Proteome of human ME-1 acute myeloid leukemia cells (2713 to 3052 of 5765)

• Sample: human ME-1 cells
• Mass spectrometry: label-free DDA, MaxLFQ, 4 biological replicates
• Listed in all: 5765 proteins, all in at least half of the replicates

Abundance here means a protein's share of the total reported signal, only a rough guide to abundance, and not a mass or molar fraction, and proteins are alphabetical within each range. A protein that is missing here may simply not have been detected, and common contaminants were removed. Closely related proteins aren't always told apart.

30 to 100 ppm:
• AARSD1 [Q9BTE6]
• ACADS [P16219]
• ACAP1 [Q15027]
• ACOT13 [Q9NPJ3]
• ACSL3 [O95573]
• ACSL5 [Q9ULC5]
• ACSS2 [Q9NR19]
• ACYP1 [P07311]
• AFG2A [Q8NB90]
• AGAP2 [Q99490]
• AGL [P35573]
• AIF1 [P55008]
• AKAP1 [Q92667]
• ALDH5A1 [P51649]
• ANAPC1 [Q9H1A4]
• ANKLE2 [Q86XL3]
• AP3M1 [Q9Y2T2]
• APIP [Q96GX9]
• APOE [P02649]
• ARF5 [P84085]
• ARHGAP35 [Q9NRY4]
• ARIH1 [Q9Y4X5]
• ARL6IP4 [Q66PJ3]
• ARMC8 [Q8IUR7]
• ARPC5L [Q9BPX5]
• ASAP1 [Q9ULH1]
• ASF1B [Q9NVP2]
• ASPSCR1 [Q9BZE9]
• ATF1 [P18846]
• ATP5IF1 [Q9UII2]
• BABAM1 [Q9NWV8]
• BACC1 [Q8IXM2]
• BAG5 [Q9UL15]
• BCAP29 [Q9UHQ4]
• BNIP1 [Q12981]
• BPTF [Q12830]
• BRAT1 [Q6PJG6]
• BRD2 [P25440]
• BRD3 [Q15059]
• BRI3BP [Q8WY22]
• C11orf68 [Q9H3H3]
• CAMK2G [Q13555]
• CBX4 [O00257]
• CCDC137 [Q6PK04]
• CCDC43 [Q96MW1]
• CCDC51 [Q96ER9]
• CCDC90B [Q9GZT6]
• CCDC93 [Q567U6]
• CCNT1 [O60563]
• CDC123 [O75794]
• CELF1 [Q92879]
• CENPC [Q03188]
• CENPF [P49454]
• CHD7 [Q9P2D1]
• CHEK2 [O96017]
• CIAO2A [Q9H5X1]
• CIAO2B [Q9Y3D0]
• CIAO3 [Q9H6Q4]
• CLGN [O14967]
• CMAS [Q8NFW8]
• CMTR1 [Q8N1G2]
• CNOT10 [Q9H9A5]
• CNOT2 [Q9NZN8]
• COPS6 [Q7L5N1]
• COPZ1 [P61923]
• CORO1B [Q9BR76]
• CRYZL1 [O95825]
• CST7 [O76096]
• CUTC [Q9NTM9]
• CWC22 [Q9HCG8]
• DBR1 [Q9UK59]
• DCAF1 [Q9Y4B6]
• DCP1A [Q9NPI6]
• DCTD [P32321]
• DCTN3 [O75935]
• DDX41 [Q9UJV9]
• DGAT1 [O75907]
• DHX29 [Q7Z478]
• DHX8 [Q14562]
• DNTTIP1 [Q9H147]
• DOCK5 [Q9H7D0]
• DOHH [Q9BU89]
• DOK1 [Q99704]
• DPM1 [O60762]
• DPP9 [Q86TI2]
• DYNC2H1 [Q8NCM8]
• DYRK1A [Q13627]
• EED [O75530]
• EIF2D [P41214]
• ELP3 [Q9H9T3]
• ENY2 [Q9NPA8]
• EP400 [Q96L91]
• EPHX1 [P07099]
• ERC1 [Q8IUD2]
• ERGIC1 [Q969X5]
• EXOC8 [Q8IYI6]
• EXOSC6 [Q5RKV6]
• FADD [Q13158]
• FAHD1 [Q6P587]
• FAM91A1 [Q658Y4]
• FES [P07332]
• FHL3 [Q13643]
• FLOT2 [Q14254]
• FLYWCH2 [Q96CP2]
• FNTB [P49356]
• GALE [Q14376]
• GFI1 [Q99684]
• GGA3 [Q9NZ52]
• GHDC [Q8N2G8]
• GID8 [Q9NWU2]
• GLA [P06280]
• GLRX5 [Q86SX6]
• GMPPA [Q96IJ6]
• GNA15 [P30679]
• GNAQ [P50148]
• GNPAT [O15228]
• GOLGA2 [Q08379]
• GPAA1 [O43292]
• GSTM1 [P09488]
• GTF3C5 [Q9Y5Q8]
• GTPBP10 [A4D1E9]
• H2AC11/H2AC14/H2AC12/… [P0C0S8]
• HACD2 [Q6Y1H2]
• HARS2 [P49590]
• HMG20A [Q9NP66]
• HMGCL [P35914]
• HOMER3 [Q9NSC5]
• HS2ST1 [Q7LGA3]
• HTRA2 [O43464]
• IBA57 [Q5T440]
• IFI35 [P80217]
• IKBIP [Q70UQ0]
• IL16 [Q14005]
• INTS6 [Q9UL03]
• IPO8 [O15397]
• IST1 [P53990]
• ISY1 [Q9ULR0]
• ITCH [Q96J02]
• KDM2A [Q9Y2K7]
• KGD4 [P82909]
• KIF22 [Q14807]
• KIFC1 [Q9BW19]
• KYAT3 [Q6YP21]
• LAIR1 [Q6GTX8]
• LDB1 [Q86U70]
• LPXN [O60711]
• LRCH3 [Q96II8]
• LTN1 [O94822]
• MACROH2A2 [Q9P0M6]
• MAGED2 [Q9UNF1]
• MAP2K3 [P46734]
• MAP7D3 [Q8IWC1]
• MCRIP1 [C9JLW8]
• MED1 [Q15648]
• MKKS [Q9HB66]
• MMUT [P22033]
• MORC2 [Q9Y6X9]
• MOV10 [Q9HCE1]
• MPG [P29372]
• MRPL10 [Q7Z7H8]
• MRPL18 [Q9H0U6]
• MRPL24 [Q96A35]
• MRPL4 [Q9BYD3]
• MRPL41 [Q8IXM3]
• MRPL58 [Q14197]
• MRPS10 [P82664]
• MRPS15 [P82914]
• MRPS17 [Q9Y2R5]
• MRPS24 [Q96EL2]
• MRPS6 [P82932]
• MSH3 [P20585]
• MT-CYB [P00156]
• MTM1 [Q13496]
• MTSS1 [O43312]
• NCDN [Q9UBB6]
• NCK1 [P16333]
• NDC1 [Q9BTX1]
• NDC80 [O14777]
• NDUFA6 [P56556]
• NDUFA7 [O95182]
• NDUFAF7 [Q7L592]
• NECTIN1 [Q15223]
• NLE1 [Q9NVX2]
• NMI [Q13287]
• NOL8 [Q76FK4]
• NOL9 [Q5SY16]
• NSD3 [Q9BZ95]
• NUBP1 [P53384]
• NUDCD2 [Q8WVJ2]
• NUDT1 [P36639]
• NUDT9 [Q9BW91]
• NUMB [P49757]
• NUP35 [Q8NFH5]
• NVL [O15381]
• ORC2 [Q13416]
• OS9 [Q13438]
• OTULIN [Q96BN8]
• PAAF1 [Q9BRP4]
• PANK4 [Q9NVE7]
• PCF11 [O94913]
• PCYOX1 [Q9UHG3]
• PEF1 [Q9UBV8]
• PIGK [Q92643]
• PIK3C3 [Q8NEB9]
• PLCG1 [P19174]
• PLOD1 [Q02809]
• PNKD [Q8N490]
• POGZ [Q7Z3K3]
• POLG2 [Q9UHN1]
• POLR1D [Q9Y2S0]
• POLR1G [O15446]
• POLR2J/POLR2J2/POLR2J3 [P52435]
• POLR3A [O14802]
• PPHLN1 [Q8NEY8]
• PPM1B [O75688]
• PPM1H [Q9ULR3]
• PPP1R2/PPP1R2B [P41236]
• PPP4C [P60510]
• PPP4R1 [Q8TF05]
• PQBP1 [O60828]
• PREX1 [Q8TCU6]
• PRIM1 [P49642]
• PRKAA1 [Q13131]
• PRMT3 [O60678]
• PRPS2 [P11908]
• PRPSAP2 [O60256]
• PTBP3 [O95758]
• PTER [Q96BW5]
• PTGR2 [Q8N8N7]
• PTPRA [P18433]
• PTPRCAP [Q14761]
• PTRH2 [Q9Y3E5]
• PUM2 [Q8TB72]
• QRICH1 [Q2TAL8]
• RAB27A [P51159]
• RAB32 [Q13637]
• RAB5B [P61020]
• RABL3 [Q5HYI8]
• RAD23A [P54725]
• RAF1 [P04049]
• RALB [P11234]
• RBBP5 [Q15291]
• RBM19 [Q9Y4C8]
• RBM42 [Q9BTD8]
• RBM7 [Q9Y580]
• RCL1 [Q9Y2P8]
• RDH14 [Q9HBH5]
• RHOT1 [Q8IXI2]
• RIOX2 [Q8IUF8]
• RMC1 [Q96DM3]
• RP2 [O75695]
• RPAP1 [Q9BWH6]
• RPE [Q96AT9]
• RPP30 [P78346]
• RRM2 [P31350]
• RRP15 [Q9Y3B9]
• RSBN1L [Q6PCB5]
• RTTN [Q86VV8]
• SAP130 [Q9H0E3]
• SCFD2 [Q8WU76]
• SCML2 [Q9UQR0]
• SDF4 [Q9BRK5]
• SEC24A [O95486]
• SELENOF [O60613]
• SFSWAP [Q12872]
• SH3GL1 [Q99961]
• SIGLEC12 [Q96PQ1]
• SLC25A11 [Q02978]
• SMAD4 [Q13485]
• SMAP2 [Q8WU79]
• SMC5 [Q8IY18]
• SMIM11 [P58511]
• SNX27 [Q96L92]
• SPG21 [Q9NZD8]
• SPI1 [P17947]
• SPTLC2 [O15270]
• SQLE [Q14534]
• SRC [P12931]
• SREK1 [Q8WXA9]
• SRGAP2 [O75044]
• STAG1 [Q8WVM7]
• STAMBP [O95630]
• STK24 [Q9Y6E0]
• SURF6 [O75683]
• SUZ12 [Q15022]
• SYNE3 [Q6ZMZ3]
• TBC1D9B [Q66K14]
• TBK1 [Q9UHD2]
• TERF2IP [Q9NYB0]
• TEX264 [Q9Y6I9]
• TFCP2 [Q12800]
• THTPA [Q9BU02]
• TIMM21 [Q9BVV7]
• TK1 [K7ERV3]
• TLK2 [Q86UE8]
• TMED1 [Q13445]
• TMEM41B [Q5BJD5]
• TOMM7 [Q9P0U1]
• TONSL [Q96HA7]
• TRA2A [Q13595]
• TRIP4 [Q15650]
• TRMT2A [Q8IZ69]
• TRMT61A [Q96FX7]
• TSC22D4 [Q9Y3Q8]
• TTC4 [O95801]
• TUBB4A [P04350]
• TUBB8/TUBB8B [Q3ZCM7]
• TXLNG [Q9NUQ3]
• UAP1 [Q16222]
• UBA7 [P41226]
• UBE2L6 [O14933]
• UBE2V2 [Q15819]
• UBE2Z [Q9H832]
• UBE3C [Q15386]
• UBE4B [O95155]
• UBFD1 [O14562]
• UBR7 [Q8N806]
• UFD1 [Q92890]
• UQCC2 [Q9BRT2]
• USP19 [O94966]
• USP36 [Q9P275]
• USP47 [Q96K76]
• USP8 [P40818]
• UTP25 [Q68CQ4]
• VAV3 [Q9UKW4]
• VKORC1 [Q9BQB6]
• VPS36 [Q86VN1]
• WAC [Q9BTA9]
• WDR70 [Q9NW82]
• WIZ [O95785]
• WTAP [Q15007]
• ZBTB11 [O95625]
• ZC3H13 [Q5T200]
• ZC3H18 [Q86VM9]
• ZC3H7A [Q8IWR0]
• ZC3HAV1L [Q96H79]
• ZCCHC3 [Q9NUD5]
• ZCCHC8 [Q6NZY4]
• ZNF143 [P52747]
• ZNRD2 [O60232]